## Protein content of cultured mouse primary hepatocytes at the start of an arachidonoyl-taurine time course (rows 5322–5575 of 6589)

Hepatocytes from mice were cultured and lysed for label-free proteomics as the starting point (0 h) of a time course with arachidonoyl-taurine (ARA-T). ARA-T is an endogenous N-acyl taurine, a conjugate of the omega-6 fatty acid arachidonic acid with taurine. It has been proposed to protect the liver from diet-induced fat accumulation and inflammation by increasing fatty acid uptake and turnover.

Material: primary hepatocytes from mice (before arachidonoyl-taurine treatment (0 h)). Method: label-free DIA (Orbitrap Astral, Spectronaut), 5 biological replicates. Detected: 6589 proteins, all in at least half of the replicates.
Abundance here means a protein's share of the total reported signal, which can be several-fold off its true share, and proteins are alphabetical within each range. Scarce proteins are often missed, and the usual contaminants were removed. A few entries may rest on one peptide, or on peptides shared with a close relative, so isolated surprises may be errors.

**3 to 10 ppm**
- Acbd4 [A2AHR2]
- Acd [Q5EE38]
- Acvr2a [P27038]
- Adsl [P54822]
- Aff4 [Q9ESC8]
- Agap3 [Q8VHH5]
- Agfg2 [Q80WC7]
- Akap13 [E9Q394]
- Ankzf1 [Q80UU1]
- Ap1ar [E9PYF7]
- Arhgap23 [Q69ZH9]
- Arhgap26 [Q6ZQ82]
- Arhgef26 [D3YYY8]
- Arid2 [E9Q7E2]
- Arid5b [Q8BM75]
- Arl6ip6 [Q8BH07]
- Atf7 [Q8R0S1]
- Atp9a [O70228]
- Atxn10 [P28658]
- Bcam [Q9R069]
- Bloc1s3 [Q5U5M8]
- Bmi1 [P25916]
- Borcs7 [Q9CRC6]
- Brd9 [Q3UQU0]
- Brk1 [Q91VR8]
- Bud13 [Q8R149]
- Cacul1 [Q8R0X2]
- Cdc42se1 [Q8BHL7]
- Cemip2 [Q5FWI3]
- Chordc1 [Q9D1P4]
- Ciao2a [Q9DCL2]
- Cib1 [Q9Z0F4]
- Clcn4 [Q61418]
- Cpn2 [Q9DBB9]
- Cry1 [P97784]
- Ctc1 [Q5SUQ9]
- Ctdnep1 [Q3TP92]
- Ctdp1 [Q7TSG2]
- Cybc1 [Q3TYS2]
- Dcaf1 [Q80TR8]
- Dffa [O54786]
- Dhx38 [Q80X98]
- Dtd2 [Q8BHA3]
- Edem3 [Q2HXL6]
- Eif2b1 [Q99LC8]
- Eipr1 [Q8K0G5]
- Elf1 [Q60775]
- Elf2 [Q9JHC9]
- F13a1 [Q8BH61]
- Fam120c [Q8C3F2]
- Fam76a [Q922G2]
- Fam76b [Q80XP8]
- Fat1 [A0A087WRT4]
- Fgf1 [P61148]
- Fhip2a [Q8CDM8]
- Fhl3 [Q9R059]
- Fkrp [Q8CG64]
- Fn3k [Q9ER35]
- Foxp1 [P58462]
- Frmd4b [Q920B0]
- Fsaf1 [Q8CIL4]
- Gata6 [Q61169]
- Gfpt1 [P47856]
- Ggct [Q9D7X8]
- Gmppa [Q922H4]
- Golt1b [Q9CR60]
- Gprc5a [Q8BHL4]
- Grcc10 [O35127]
- Gstm4 [Q8R5I6]
- Gstp3 [F6RWR5]
- Gtf2e2 [Q9D902]
- Gtf2h1 [Q9DBA9]
- Hck [P08103]
- Hdgfl3 [Q9JMG7]
- Herpud2 [Q9JJC9]
- Homer3 [Q99JP6]
- Ibtk [Q6ZPR6]
- Igsf11 [P0C673]
- Ikbke [Q9R0T8]
- Ino80c [Q8BHA0]
- Ints10 [Q8K2A7]
- Jcad [Q5DTX6]
- Jmjd1c [Q69ZK6]
- Jpt1 [P97825]
- Jpt2 [Q6PGH2]
- Kiaa0319l [Q8K135]
- Kidins220 [E9Q9B7]
- Kif2a [P28740]
- Lmtk2 [Q3TYD6]
- Lsm14b [Q8CGC4]
- Lyrm9 [Q3UN90]
- Lztr1 [Q9CQ33]
- Mad2l1bp [Q9DCX1]
- Masp2 [Q91WP0]
- Med11 [Q9D8C6]
- Med22 [Q62276]
- Med23 [Q80YQ2]
- Med29 [Q9DB91]
- Mettl27 [Q8BGM4]
- Mfap3 [Q922T2]
- Mgat5 [Q8R4G6]
- Mri1 [Q9CQT1]
- Nab1 [Q61122]
- Nepro [Q8R2U2]
- Ngly1 [Q9JI78]
- Nktr [P30415]
- Nmd3 [Q99L48]
- Nsmce1 [Q9D720]
- Ntpcr [Q9CQA9]
- Nufip1 [Q9QXX8]
- Ovca2 [Q9D7E3]
- Pbdc1 [Q9D0B6]
- Pcsk6 [F6XJP7]
- Pcsk9 [Q80W65]
- Pdss1 [Q33DR2]
- Phf14 [Q9D4H9]
- Phka2 [Q8BWJ3]
- Pid1 [Q3UBG2]
- Pip5k1a [P70182]
- Pitpnm2 [Q6ZPQ6]
- Pkn1 [P70268]
- Pkp4 [Q68FH0]
- Plekhf2 [Q91WB4]
- Plekhg3 [Q4VAC9]
- Pofut2 [Q8VHI3]
- Pold3 [Q9EQ28]
- Polr3a [B2RXC6]
- Ppip5k2 [Q6ZQB6]
- Ppp5c [Q60676]
- Prelid3b [Q9CYY7]
- Prkci [Q62074]
- Prpf40b [Q80W14]
- Ptgis [O35074]
- Ptpn23 [Q6PB44]
- Q80X32 UPF0461 protein C5orf24 homolog
- Q9D7E4 UPF0449 protein C19orf25 homolog
- Rabgap1 [A2AWA9]
- Rhbdd2 [Q8VEK2]
- Rhbdf1 [Q6PIX5]
- Rictor [Q6QI06]
- Rif1 [Q6PR54]
- Ring1 [O35730]
- Rnase4 [Q9JJH1]
- Rpp38 [Q80UU2]
- Rreb1 [Q3UH06]
- S100a1 [P56565]
- Sall1 [Q9ER74]
- Sap30 [O88574]
- Sde2 [Q8K1J5]
- Selenow [P63300]
- Sema4g [Q9WUH7]
- Senp7 [Q8BUH8]
- Serpina6 [Q06770]
- Shb [Q6PD21]
- Spint2 [Q9WU03]
- Srr [Q9QZX7]
- Stx3 [Q64704]
- Swap70 [Q6A028]
- Synj1 [Q8CHC4]
- Tada3 [Q8R0L9]
- Tatdn1 [Q6P8M1]
- Tbc1d20 [Q9D9I4]
- Tdrd3 [Q91W18]
- Terf2 [O35144]
- Tmem131 [O70472]
- Tmem161a [Q8VCA6]
- Tnpo2 [Q99LG2]
- Tom1l1 [Q923U0]
- Top3b [Q9Z321]
- Trappc9 [Q3U0M1]
- Trmt1l [A2RSY6]
- Trmt6 [Q8CE96]
- Trp53i11 [Q4QQM4]
- Tspan14 [Q8QZY6]
- Uba7 [Q9DBK7]
- Ube3c [Q80U95]
- Ube4b [Q9ES00]
- Ubxn6 [Q99PL6]
- Uxt [Q9WTZ0]
- Vegfa [Q00731]
- Vps53 [Q8CCB4]
- Washc5 [Q8C2E7]
- Wdr55 [Q9CX97]
- Wdr59 [Q8C0M0]
- Xpo7 [Q9EPK7]
- Xylt2 [Q9EPL0]
- Ypel5 [P62700]
- Zfp563 [B8JJZ9]
- Zhx1 [P70121]
- Znf148 [Q61624]
- Znf524 [Q9D0B1]
- Znf609 [Q8BZ47]
- Znhit6 [Q3UFB2]

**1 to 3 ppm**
- Acyp1 [P56376]
- Adgrf5 [G5E8Q8]
- Arhgef40 [Q3UPH7]
- Arl14ep [Q8BIX3]
- Bcr [Q6PAJ1]
- Calhm6 [Q8C9E8]
- Ccdc186 [Q8C9S4]
- Cdkn1a [P39689]
- Chmp2b [Q8BJF9]
- Colec12 [Q8K4Q8]
- Cped1 [B2RX70]
- Cpne8 [Q9DC53]
- Cwf19l2 [Q8BG79]
- Dipk1a [Q9D6I7]
- Fgd6 [Q69ZL1]
- Galk2 [Q68FH4]
- Grb7 [Q03160]
- H2-T22 [Q31615]
- Hip1 [Q8VD75]
- Hmga2 [P52927]
- Il10rb [Q61190]
- Jade3 [Q6IE82]
- Jmjd6 [Q9ERI5]
- Kdm1b [Q8CIG3]
- Kdm5b [Q80Y84]
- Kdm5c [P41230]
- Lect2 [O88803]
- Mcmbp [Q8R3C0]
- Mib1 [Q80SY4]
- Mnt [O08789]
- Ncoa6 [Q9JL19]
- Necap2 [Q9D1J1]
- Pacs1 [Q8K212]
- Pbxip1 [Q3TVI8]
- Pgp [Q8CHP8]
- Pla1a [Q8VI78]
- Podxl [Q9R0M4]
- Polr3c [Q9D483]
- Ppp6c [Q9CQR6]
- Prkcd [P28867]
- Prkd2 [Q8BZ03]
- Prmt5 [Q8CIG8]
- Ptpn9 [O35239]
- Rdh5 [O55240]
- Ric8a [Q3TIR3]
- Rtf1 [A2AQ19]
- Slc23a2 [Q9EPR4]
- Slc9a1 [Q61165]
- Tars3 [Q8BLY2]
- Tbcb [Q9D1E6]
- Tor3a [Q9ER38]
- Tpk1 [Q9R0M5]
- Tram2 [Q924Z5]
- Ttll12 [Q3UDE2]
- Vps4a [Q8VEJ9]
- Vps52 [Q8C754]
- Wwp1 [Q8BZZ3]
- Zbtb11 [G5E8B9]
- Zcchc7 [B1AX39]
- Znf771 [Q8BJ90]
- Znhit3 [Q9CQK1]